== AP2B1, AP complex subunit beta in Macaca mulatta ==

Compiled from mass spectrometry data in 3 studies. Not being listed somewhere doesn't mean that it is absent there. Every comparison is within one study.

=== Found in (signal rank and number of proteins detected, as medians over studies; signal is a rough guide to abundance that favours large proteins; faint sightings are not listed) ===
frontal pole  no. 200 of 6000 (1 study)
superior temporal gyrus  no. 210 of 6000 (1 study)
supramarginal gyrus  no. 240 of 6200 (1 study)
hypothalamus  no. 320 of 6100 (1 study)
hippocampus  no. 320 of 5800 (1 study)
entorhinal cortex  no. 160 of 1300 (1 study)
primary visual cortex  no. 200 of 1200 (1 study)
dorsolateral prefrontal cortex  no. 190 of 1100 (1 study)
lung  no. 780 of 6200 (1 study)
adrenal gland  no. 960 of 7100 (1 study)
aortic arch  no. 820 of 4800 (1 study)
spleen  no. 960 of 6400 (1 study)
kidney  no. 990 of 5900 (1 study)
uterus  no. 930 of 4800 (1 study)
fallopian tube  no. 1100 of 6400 (1 study)
carotid artery  no. 920 of 4500 (1 study)
cecum  no. 1200 of 6500 (1 study)
pituitary gland  no. 1200 of 7200 (1 study)
duodenum  no. 1100 of 5900 (1 study)
ovary  no. 1000 of 4400 (1 study)
cerebrospinal fluid  no. 460 of 750 (1 study)
thymus  no. 1500 of 6800 (1 study)
thyroid gland  no. 1400 of 5000 (1 study)
femoral artery  no. 1200 of 3500 (1 study)
pancreas  no. 1700 of 5300 (1 study)
liver  no. 1700 of 4900 (1 study)
femoral vein  no. 1400 of 3300 (1 study)
heart  no. 2000 of 3300 (1 study)